Rattus norvegicus Small ribosomal subunit protein eS19 (Rps19)

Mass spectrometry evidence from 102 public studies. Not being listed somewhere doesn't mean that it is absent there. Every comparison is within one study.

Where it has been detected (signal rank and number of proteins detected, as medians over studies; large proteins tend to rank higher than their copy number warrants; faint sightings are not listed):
• heart primordium: rank 81 of 7200 (1 study)
• INS-1 832/13 cells: rank 69 of 3200 (1 study)
• submandibular gland: rank 96 of 4700 (1 study)
• primitive heart tube: rank 130 of 7100 (1 study)
• bone marrow mesenchymal stromal cells: rank 150 of 7300 (1 study)
• RCS cells: rank 100 of 3400 (1 study)
• spleen: rank 120 of 2600 (1 study)
• INS-1E cells: rank 200 of 6300 (2 studies, 190 to 200)
• INS-1 cells: rank 180 of 5000 (1 study)
• prostate: rank 180 of 3900 (1 study)
• oligodendrocyte precursor cells: rank 190 of 3400 (1 study)
• cultured neuronal cells: rank 260 of 6300 (1 study)
• glomerulus: rank 260 of 6200 (1 study)
• blood: rank 140 of 1400 (1 study)
• atrial cardiomyocytes: rank 250 of 4400 (1 study)
• spermatocytes: rank 250 of 4300 (1 study)
• Sertoli cells: rank 280 of 4400 (1 study)
• kidney tubules: rank 350 of 5900 (1 study)
• astrocytes: rank 220 of 2200 (2 studies, 190 to 240)
• lateral septum: rank 310 of 3800 (1 study)
• lung: rank 360 of 5100 (3 studies, 290 to 410)
• spermatids: rank 340 of 4200 (1 study)
• tendon: rank 79 of 220 (1 study)
• testis: rank 320 of 3000 (4 studies, 250 to 380)
• liver: rank 330 of 2900 (12 studies, middle half 270 to 540)
• thymus: rank 430 of 3800 (1 study)
• cortical neurons: rank 480 of 4700 (1 study)
• cardiomyocytes: rank 410 of 3500 (4 studies, 270 to 660)
• ependymal cells: rank 240 of 1100 (1 study)
• skeletal muscle: rank 360 of 2600 (2 studies, 290 to 430)
• kidney: rank 450 of 4000 (6 studies, 330 to 480)
• PC12 cells: rank 450 of 3600 (3 studies, 300 to 480)
• cardiac fibroblasts: rank 400 of 2800 (1 study)
• heart left ventricle: rank 460 of 3400 (3 studies, 360 to 550)
• ovary: rank 430 of 2400 (1 study)
• frontal cortex: rank 680 of 5800 (2 studies, 670 to 690)
• C6 cells: rank 300 of 1100 (2 studies, 230 to 360)
• NR8383 cells: rank 560 of 3700 (2 studies, 410 to 710)
• cardiomyocyte-neuron co-culture: rank 490 of 2500 (1 study)
• nucleus accumbens: rank 780 of 5900 (2 studies, 460 to 1100)
• primary hepatocytes: rank 470 of 2200 (1 study)
• right atrium: rank 780 of 5700 (1 study)
• trigeminal ganglion: rank 720 of 4800 (1 study)
• heart ventricle: rank 500 of 2100 (1 study)
• heart: rank 490 of 2000 (11 studies, middle half 380 to 560)
• colon: rank 470 of 1800 (1 study)
• left ventricle: rank 810 of 5400 (1 study)
• NR8383 macrophages: rank 400 of 1300 (1 study)
• left atrium: rank 830 of 5600 (1 study)
• right ventricle: rank 620 of 3200 (2 studies, 390 to 860)
• spinal cord: rank 830 of 5500 (4 studies, 330 to 1500)
• hippocampus: rank 760 of 4400 (7 studies, 440 to 1100)
• medial amygdala: rank 780 of 4500 (1 study)
• brain: rank 660 of 3000 (8 studies, middle half 550 to 770)
• muscle: rank 490 of 1400 (1 study)
• medial prefrontal cortex: rank 860 of 4500 (1 study)
• biotube graft: rank 540 of 1600 (1 study)
• visual cortex: rank 610 of 1900 (1 study)
• bronchoalveolar lavage fluid: rank 510 of 1100 (1 study)
• neocortex: rank 940 of 3300 (1 study)
• tibialis anterior muscle: rank 420 of 640 (1 study)
• neurointermediate lobe of pituitary: rank 1400 of 7000 (1 study)
• plantaris muscle: rank 660 of 1100 (1 study)
• spinal dorsal horn: rank 910 of 1700 (1 study)
• cochlea: rank 1300 of 2000 (1 study)
• urine: rank 1300 of 1900 (1 study)
• cerebellum molecular layer: rank 3300 of 5100 (1 study)

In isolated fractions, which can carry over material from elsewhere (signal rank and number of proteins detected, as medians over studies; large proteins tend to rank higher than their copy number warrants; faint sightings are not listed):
• INS-1E cells, membranes: rank 160 of 9300 (1 study)
• INS-1E cells, nucleus: rank 230 of 9300 (1 study)
• liver, microsomes: rank 210 of 5400 (1 study)
• right ventricle, mitochondria: rank 240 of 2500 (1 study)
• INS-1E cells, cytoplasm: rank 410 of 6800 (1 study)
• brain, synaptic vesicles: rank 390 of 3200 (1 study)
• spermatids, manchette: rank 420 of 1700 (1 study)
• cardiomyocytes, membranes and myofilaments: rank 400 of 1500 (1 study)
• hippocampus, synaptoneurosomes: rank 790 of 3800 (1 study)
• frontal cortex, synaptosomes: rank 1400 of 6700 (1 study)

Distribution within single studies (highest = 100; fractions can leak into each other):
• liver 100, spleen 65, skeletal muscle 43, kidney 40, down to brain 22
• liver 100, testis 68, kidney 61, brain 40
• fractions of INS-1E cells: nucleus 100, membranes 81, whole 60, cytoplasm 45

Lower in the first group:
• precision-cut liver slices from adult Wistar rats cultured ex vivo; collagenase (24 h) vs untreated: 1.9x (n=3)

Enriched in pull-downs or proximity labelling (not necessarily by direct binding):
• pull-downs from primary rat cortical neuron cultures; Lys63-ubiquitin pull-down vs control pull-down: 18x (n=3)

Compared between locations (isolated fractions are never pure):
• Rattus norvegicus; brain vs liver: 2.4x lower (n=3)
• Rattus norvegicus; cardiac fibroblasts vs cardiomyocytes: 1.7x lower (n=3)
• femoral bone tissue of rats; defect callus with scaffold vs contralateral bone, diabetic rats, 21 days: 2x higher (n=4)
• Rattus norvegicus INS-1E cells; cytoplasm vs total lysate: 1.9x lower (n=3)
• Rattus norvegicus INS-1E cells; nucleus vs total lysate: 1.5x higher (n=3)
• Rattus norvegicus; kidney vs liver: 1.7x lower (n=3)
• Rattus norvegicus; liver vs brain: 4.2x higher (n=8, technical repeats)
• Rattus norvegicus; skeletal muscle vs liver, both fresh frozen: 3.3x lower (n=4)
• Rattus norvegicus; testis vs liver, both fresh frozen: 2.1x lower (n=4)